== Rattus norvegicus C-type lectin domain family 3, member B (Clec3b) [D3ZUU6] ==

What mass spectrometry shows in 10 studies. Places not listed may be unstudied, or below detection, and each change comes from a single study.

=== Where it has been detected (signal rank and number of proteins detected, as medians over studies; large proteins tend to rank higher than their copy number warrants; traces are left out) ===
cochlea — no. 560 of 2000 (1 study)
right atrium — no. 2000 of 5700 (1 study)
left atrium — no. 2200 of 5600 (1 study)
right ventricle — no. 2200 of 5300 (1 study)
heart left ventricle — no. 1900 of 3300 (1 study)
submandibular gland — no. 2500 of 4700 (1 study)
left ventricle — no. 2700 of 5400 (1 study)
lung — no. 3300 of 7600 (2 studies, 3200 to 3400)
heart — no. 2700 of 4400 (2 studies, 1300 to 4000)
neurointermediate lobe of pituitary — no. 3600 of 7000 (1 study)
spinal cord — no. 4800 of 7100 (1 study)